# Homo sapiens INF2 Inverted formin-2 (entries 1 to 252 of 1011)

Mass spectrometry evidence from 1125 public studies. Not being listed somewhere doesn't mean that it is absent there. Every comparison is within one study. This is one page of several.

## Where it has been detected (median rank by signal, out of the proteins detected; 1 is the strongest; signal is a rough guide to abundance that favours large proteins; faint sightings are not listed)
  SU.86.86 cells  #140 of 7900 (1 study)
  intestinal epithelial cell monolayers  #160 of 5500 (1 study)
  HBLAK cells  #150 of 2400 (1 study)
  A549-hACE2 cells (Homo sapiens with Severe acute respiratory syndrome coronavirus 2)  #270 of 6700 (1 study)
  blood platelets  #170 of 2600 (4 studies, 110 to 340)
  KYSE-270 cells  #300 of 8300 (1 study)
  A549-hACE2 cells  #280 of 6700 (1 study)
  Tig120 fibroblasts  #220 of 3500 (1 study)
  RERF-LC-KJ cells  #220 of 3300 (1 study)
  A549 cells (Homo sapiens with Human adenovirus C serotype 5)  #300 of 5600 (1 study)
  platelets  #220 of 3100 (7 studies, 130 to 320)
  MRC-5 cells (Homo sapiens with Simian adenovirus Y25 with Severe acute respiratory syndrome coronavirus 2)  #350 of 5900 (1 study)
  VM-Cub-1 cells  #220 of 2400 (1 study)
  enteroids  #370 of 6300 (1 study)
  cultured breast cell line  #460 of 6900 (1 study)
  placenta barrier model  #460 of 7000 (1 study)
  glomerulus  #240 of 1800 (5 studies, 71 to 1100)
  NCI-H660 cells  #550 of 9500 (1 study)
  RT-112 cells  #300 of 2600 (1 study)
  1321N1 cells  #620 of 11000 (1 study)
  pancreatic cancer cell lines  #360 of 3500 (1 study)
  ACH-3P cells  #310 of 2600 (1 study)
  SW480 and SW620 cells  #380 of 3700 (1 study)
  NCI-H1568 cells  #530 of 7200 (1 study)
  SW1990 cells  #530 of 7000 (1 study)
  valve interstitial cells  #550 of 7600 (1 study)
  LM2 cells  #540 of 7400 (1 study)
  A549 cells (Homo sapiens with Simian adenovirus Y25 with Severe acute respiratory syndrome coronavirus 2)  #520 of 6400 (1 study)
  lentoid bodies  #620 of 8700 (1 study)
  bone marrow stromal stem cells  #400 of 3700 (1 study)
  MCF7 and T47D cells  #580 of 7400 (1 study)
  HCCLM3 cells  #520 of 5800 (1 study)
  fibroblasts (Homo sapiens with Murine respirovirus)  #590 of 7300 (1 study)
  1BR3-hTERT cells  #590 of 7400 (1 study)
  HFFF2 cells  #570 of 6700 (1 study)
  HCC827 cells  #470 of 4500 (2 studies, 320 to 620)
  endothelial cells  #480 of 4300 (1 study)
  A549 cells (Homo sapiens with Influenza B virus)  #540 of 5300 (1 study)
  KM12L4a cells  #580 of 5600 (1 study)
  CFPAC-1 cells  #370 of 2200 (2 studies, 270 to 470)
  N/TERT-1 keratinocytes  #670 of 6900 (1 study)
  GSC456 glioblastoma stem cells  #680 of 7000 (1 study)
  renal proximal tubular epithelial cells (Homo sapiens with BK polyomavirus)  #710 of 7500 (1 study)
  renal proximal tubular epithelial cells  #710 of 7500 (1 study)
  kidney tubular epithelial cells  #790 of 9200 (1 study)
  OECM-1 cells  #680 of 6700 (1 study)
  urothelial tumoroids  #520 of 3800 (1 study)
  urothelial cells (Homo sapiens with BK polyomavirus)  #780 of 7500 (1 study)
  jejunal enteroids  #740 of 6700 (1 study)
  UPMD2 cells  #500 of 3200 (1 study)
  COR-L24 cells  #830 of 8500 (1 study)
  Calu-3 cells  #780 of 7400 (2 studies, 600 to 950)
  low-grade serous ovarian cancer cells  #530 of 3400 (1 study)
  LS180 cells  #960 of 11000 (1 study)
  A549 cells (Homo sapiens with Severe acute respiratory syndrome coronavirus 2)  #590 of 4100 (4 studies, 540 to 1300)
  HFFF-TERT fibroblasts  #770 of 6900 (2 studies, 650 to 900)
  urothelial cells  #810 of 7500 (1 study)
  THP-1 macrophages (Homo sapiens with Vaccinia virus)  #800 of 7200 (1 study)
  dental pulp stem cells  #620 of 4400 (1 study)
  HFFF-TERT fibroblasts (Homo sapiens with Vaccinia virus)  #790 of 6900 (2 studies, 700 to 890)
  Calu-3 cells (Homo sapiens with Severe acute respiratory syndrome coronavirus 2)  #820 of 7400 (4 studies, 730 to 980)
  PSN1 cells  #900 of 8900 (1 study)
  vestibular schwannoma  #220 of 530 (1 study)
  MDA-MB-468 cells  #730 of 5600 (5 studies, 630 to 1800)
  hTERT RPE-1 cells  #840 of 7100 (3 studies, 470 to 2000)
  iris  #520 of 2800 (1 study)
  SCC13 cells  #670 of 4400 (1 study)
  low-grade serous ovarian carcinoma cell lines  #760 of 5500 (1 study)
  synovial membrane  #860 of 7000 (1 study)
  glomeruli  #420 of 1600 (3 studies, 210 to 790)
  HFFF2 cells (Homo sapiens with Human betaherpesvirus 5)  #860 of 6800 (1 study)
  gastric cancer cell lines  #910 of 7500 (1 study)
  fibroblasts (Homo sapiens with human cytomegalovirus)  #850 of 6600 (1 study)
  A549 cells (Homo sapiens with Influenza A virus)  #880 of 7100 (4 studies, 690 to 1800)
  BJ-5ta cells  #870 of 6400 (1 study)
  retinal pigment epithelium  #910 of 7100 (1 study)
  epithelial cells  #580 of 2900 (1 study)
  HFFF-TERT fibroblasts (Homo sapiens with human cytomegalovirus)  #830 of 5800 (1 study)
  SK-BR-3 cells  #820 of 5600 (3 studies, 720 to 1500)
  TIG-3 cells  #890 of 6700 (1 study)
  LM3 cells  #800 of 5300 (1 study)
  prostate cancer organoids  #920 of 7100 (1 study)
  AsPC-1 cells  #710 of 4000 (3 studies, 520 to 960)
  intestinal organoid monolayers (Homo sapiens with microbial community)  #900 of 6300 (1 study)
  luminal progenitor cells  #860 of 5800 (1 study)
  Capan-2 cells  #560 of 2400 (3 studies, 550 to 670)
  SNU-C5 cells (Homo sapiens with Escherichia coli)  #1100 of 9100 (1 study)
  HFFF-TERT fibroblasts (Homo sapiens with Human betaherpesvirus 5)  #950 of 7000 (2 studies, 890 to 1000)
  white matter  #580 of 2600 (5 studies, 210 to 1300)
  blood serum  #420 of 1300 (1 study)
  urothelial tumor cells  #700 of 3700 (1 study)
  HPAF-II cells  #600 of 2700 (3 studies, 480 to 870)
  pancreatic tumor epithelium  #660 of 3200 (1 study)
  osteoblasts  #980 of 7100 (1 study)
  EGI-1 cells  #910 of 5800 (1 study)
  pericytes  #970 of 6500 (1 study)
  KGN cells  #770 of 4100 (3 studies, 710 to 1100)
  NCM460 cells  #440 of 1300 (1 study)
  A549 cells  #960 of 6300 (27 studies, middle half 730 to 1300)
  placental villi  #690 of 3200 (1 study)
  synovial fibroblasts  #770 of 4100 (2 studies, 740 to 810)
  SW620 cells  #870 of 5000 (6 studies, 310 to 1400)
  bone marrow mesenchymal progenitor cells  #720 of 3500 (1 study)
  placental villi (Homo sapiens with Zika virus)  #700 of 3200 (1 study)
  skin fibroblasts  #800 of 4100 (9 studies, middle half 690 to 1700)
  A549-ACE2 cells  #940 of 5700 (3 studies, 680 to 2000)
  SKOV3-IP1 cells  #1000 of 6300 (1 study)
  pericytes (Homo sapiens with Human immunodeficiency virus 1 with Severe acute respiratory syndrome coronavirus 2)  #1000 of 6500 (1 study)
  LS1034 cells  #1100 of 7900 (1 study)
  internal thoracic artery endothelial cells  #700 of 3000 (1 study)
  colon goblet cells  #1000 of 6800 (1 study)
  hepatic stellate cells  #1000 of 6400 (1 study)
  spleen  #730 of 3200 (1 study)
  SNU-C5 cells  #1100 of 8000 (1 study)
  SaOS-2 cells  #1100 of 7000 (1 study)
  hepatic progenitor cells  #750 of 3400 (1 study)
  liver sinusoidal endothelial cells  #1100 of 6800 (1 study)
  CaOV3 cells  #930 of 5000 (1 study)
  colorectal cancer organoids  #1000 of 6200 (3 studies, 870 to 1800)
  H441 cells  #1200 of 7600 (3 studies, 890 to 1900)
  pericytes (Homo sapiens with Severe acute respiratory syndrome coronavirus 2)  #1100 of 6500 (1 study)
  mesenchymal stem cells  #920 of 4800 (4 studies, 510 to 1800)
  prefrontal cortex  #1200 of 8500 (1 study)
  GP2d cells  #1100 of 6200 (1 study)
  SK-OV-3 cells  #890 of 4400 (4 studies, 660 to 1100)
  skeletal muscle myotubes  #790 of 3400 (2 studies, 220 to 1400)
  SUIT-2.028 cells  #570 of 1700 (1 study)
  bladder cancer cell lines  #950 of 4900 (1 study)
  ovarian clear cell carcinoma cells  #1100 of 6100 (1 study)
  A549-ACE2 cells (Homo sapiens with Severe acute respiratory syndrome-related coronavirus)  #1000 of 5700 (1 study)
  BxPC-3 cells  #810 of 3300 (3 studies, 800 to 940)
  dermal lymphatic endothelial cells  #950 of 4600 (1 study)
  kidney tubulointerstitium  #1200 of 6800 (1 study)
  pancreatic cancer cells  #1200 of 7000 (2 studies, 540 to 1800)
  HFF-1 cells (Homo sapiens with Human betaherpesvirus 5)  #1000 of 5100 (1 study)
  MDA-MB-231-LM2 cells  #1100 of 5600 (1 study)
  glioblastoma cells  #850 of 3600 (7 studies, 580 to 2500)
  NUGC-4 cells  #680 of 2300 (1 study)
  NCI-H929 cells  #1300 of 8500 (1 study)
  A549-ACE2 cells (Homo sapiens with Severe acute respiratory syndrome coronavirus 2)  #1100 of 5700 (3 studies, 590 to 1900)
  SCC-25 cells  #820 of 3300 (1 study)
  jejunal mucosa  #1200 of 6400 (1 study)
  hepatocyte-like cells  #830 of 3300 (1 study)
  Panc-1 cells  #1100 of 5600 (8 studies, middle half 750 to 1400)
  patient-derived tumoroids  #1200 of 6600 (1 study)
  retina  #930 of 4100 (2 studies, 800 to 1100)
  trigeminal ganglion  #700 of 2300 (1 study)
  vertebra bone marrow  #1100 of 5400 (1 study)
  MKN45 cells  #720 of 2400 (1 study)
  SCaBER cells  #1100 of 5400 (1 study)
  MCF-7 cells  #1000 of 4600 (32 studies, middle half 690 to 1600)
  KM12 cells  #1100 of 5500 (2 studies, 830 to 1400)
  MIA PaCa-2 cells  #1100 of 5200 (11 studies, middle half 880 to 1900)
  induced hepatocytes  #1200 of 5900 (1 study)
  esophagus  #1100 of 5800 (3 studies, 670 to 1400)
  meibomian gland carcinoma cells  #930 of 3800 (1 study)
  U-87 MG cells  #1100 of 5200 (4 studies, 930 to 1100)
  HBEC3-KT cells  #1000 of 4600 (1 study)
  cancer-associated fibroblasts  #1200 of 6700 (2 studies, 610 to 1900)
  cervical squamous cell carcinoma cells  #1200 of 6300 (1 study)
  H292 cells  #620 of 1700 (1 study)
  SQ20B cells  #870 of 3200 (1 study)
  DLD-1 cells  #950 of 3800 (9 studies, middle half 680 to 1100)
  MCF10A cells  #1200 of 5600 (9 studies, middle half 920 to 1700)
  liver spheroids  #1200 of 5900 (1 study)
  entorhinal cortex  #1100 of 4800 (1 study)
  RPE1 cells  #960 of 3800 (4 studies, 730 to 1300)
  macrophages  #970 of 3900 (1 study)
  Hep3B2.1-7 cells  #1300 of 6600 (1 study)
  giant cell tumor of bone cells  #1300 of 7000 (1 study)
  T24 cells  #1000 of 4400 (4 studies, 860 to 2500)
  hTERT-BJ-5ta fibroblasts  #760 of 2300 (1 study)
  aortic endothelial cells  #1200 of 6100 (2 studies, 750 to 1700)
  endothelial colony forming cells  #1400 of 8300 (1 study)
  lung endothelial cells  #1500 of 8500 (1 study)
  pancreatic stroma  #710 of 2000 (1 study)
  perirhinal cortex  #1100 of 4900 (1 study)
  colon mucosa  #980 of 3700 (4 studies, 890 to 1100)
  iPSC-derived myoblasts  #1200 of 5700 (1 study)
  H4 cells  #1200 of 5100 (1 study)
  liver microtissues  #590 of 1300 (1 study)
  organotypic epidermis  #1300 of 6700 (1 study)
  astrocytes (Homo sapiens with Human immunodeficiency virus 1 with Severe acute respiratory syndrome coronavirus 2)  #1200 of 5600 (1 study)
  MDA-MB-231 cells  #1100 of 4600 (36 studies, middle half 840 to 1400)
  CuFi-5 cells  #1000 of 3700 (1 study)
  adipose-derived stem cells  #920 of 3100 (1 study)
  blood  #970 of 3400 (1 study)
  UPMM2 cells  #910 of 3000 (1 study)
  mesangial cells  #1400 of 6800 (1 study)
  kidney endothelial cells  #1500 of 8500 (1 study)
  EBC-1 cells  #1200 of 5000 (2 studies, 660 to 1700)
  SCC61 cells  #960 of 3300 (1 study)
  bone marrow mesenchymal stromal cells  #1200 of 4800 (2 studies, 740 to 1600)
  trophoblast stem cells  #1200 of 5200 (2 studies, 470 to 1900)
  astrocytes (Homo sapiens with Severe acute respiratory syndrome coronavirus 2)  #1200 of 5600 (1 study)
  coronary artery smooth muscle cells  #1000 of 3600 (2 studies, 920 to 1100)
  SW1463 cells  #1600 of 8600 (1 study)
  iPSC-derived astrocytes (Homo sapiens with JC polyomavirus)  #1500 of 7600 (1 study)
  metastatic pancreatic ductal adenocarcinoma tumor  #1400 of 7000 (1 study)
  GAMG cells  #1400 of 7000 (2 studies, 1200 to 1600)
  lung tumor  #1200 of 4700 (5 studies, 580 to 2100)
  lung microvascular endothelial cells  #1100 of 4600 (1 study)
  cardiac endothelial cells  #1500 of 8400 (1 study)
  limbal epithelial stem cells  #1100 of 4100 (1 study)
  bone marrow mesenchymal stem cells  #1300 of 5500 (2 studies, 1000 to 1500)
  coronary artery endothelial cells  #1100 of 3900 (4 studies, 850 to 3200)
  gingival fibroblasts (Homo sapiens with Human alphaherpesvirus 1)  #1200 of 5200 (1 study)
  SNU-423 cells  #1400 of 6600 (1 study)
  HPAC cells  #840 of 2400 (3 studies, 820 to 1200)
  LX-2 cells  #1500 of 7300 (2 studies, 930 to 2000)
  AGS cells  #1200 of 5300 (3 studies, 1000 to 1400)
  BJ fibroblasts  #860 of 2500 (1 study)
  myoblasts (Homo sapiens with Zika virus)  #990 of 3300 (1 study)
  BT40 cells  #1200 of 4600 (1 study)
  NB1 cells  #1600 of 8300 (2 studies, 710 to 2500)
  blood plasma  #520 of 890 (2 studies, 370 to 670)
  foreskin fibroblasts  #950 of 3000 (3 studies, 370 to 1700)
  TT cells  #1600 of 8100 (1 study)
  HaCaT cells  #1300 of 5800 (5 studies, 360 to 2500)
  Ewing sarcoma xenograft tumors (Homo sapiens with Mus musculus)  #1300 of 5600 (1 study)
  mature monocyte-derived dendritic cells (Homo sapiens with human herpesvirus 1)  #1100 of 3800 (1 study)
  adipocytes  #1100 of 3700 (2 studies, 810 to 1300)
  H1975 cells  #960 of 3000 (1 study)
  OVSAHO cells  #1200 of 5000 (1 study)
  amnion  #810 of 2100 (1 study)
  DKFZ-BT66 cells  #1300 of 5700 (1 study)
  adrenal medulla  #870 of 2400 (1 study)
  bronchial epithelial cells (Homo sapiens with Severe acute respiratory syndrome coronavirus 2)  #1300 of 5400 (1 study)
  iPSC-derived endothelial cells  #1500 of 6700 (1 study)
  BT-549 cells  #1500 of 7000 (3 studies, 1200 to 1700)
  iPSC-derived microglia  #1400 of 6500 (3 studies, 1400 to 3400)
  peripheral blood mononuclear cells  #1400 of 6100 (4 studies, 170 to 3300)
  myospheres  #890 of 2500 (1 study)
  HaCaT cells (Homo sapiens with Human alphaherpesvirus 1)  #1400 of 5800 (1 study)
  HFE145 cells  #890 of 2400 (1 study)
  PEO1 cells  #1400 of 6300 (1 study)
  Hs 766T cells  #890 of 2400 (2 studies, 770 to 1000)
  myoblasts  #940 of 2700 (2 studies, 900 to 980)
  jejunal enterocytes  #1400 of 6200 (1 study)
  blood outgrowth endothelial cells  #1700 of 8300 (1 study)
  bronchial epithelial cells (Homo sapiens with Severe acute respiratory syndrome-related coronavirus)  #1300 of 5400 (1 study)
  HUVEC  #1400 of 6000 (7 studies, 690 to 2100)
  BT-474 cells  #1400 of 5800 (4 studies, 450 to 2100)
  Flp-In T-REx 293 cells  #1700 of 8300 (1 study)
  triple-negative breast cancer cells  #870 of 2300 (1 study)
  SUM159PT cells  #1400 of 5600 (5 studies, 850 to 2500)
  NUGC cells  #870 of 2200 (1 study)
  pancreatic ductal adenocarcinoma xenograft (Homo sapiens with Mus musculus)  #970 of 2800 (1 study)
  KG-1a cells  #1400 of 6000 (1 study)
  HSC-6 cells  #1000 of 3200 (1 study)
  liver endothelial cells  #1700 of 8400 (1 study)
  A673 cells  #1400 of 5900 (2 studies, 1000 to 1800)